CAALFM_C303210WA Uncharacterized protein, Candida albicans [Q5AEE8]

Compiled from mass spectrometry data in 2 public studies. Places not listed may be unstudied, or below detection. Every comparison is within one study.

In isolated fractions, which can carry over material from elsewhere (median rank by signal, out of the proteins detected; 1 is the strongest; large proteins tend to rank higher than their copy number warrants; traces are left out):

cultured cells, mitochondria	no. 520 of 2000 (1 study)

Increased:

Candida albicans cells; gid5 deletion vs wild type: 1.7× (n=3)
Candida albicans cells; gid4 deletion vs wild type, before copper stress: 2× (n=3)
Candida albicans cells; gid4 deletion vs wild type, 15 min copper stress: 2× (n=3)

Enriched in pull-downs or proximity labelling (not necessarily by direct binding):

anti-HA pull-downs from Candida albicans cells; HA-Gid4 pull-down vs control strain, before copper stress: 2.1× (n=3)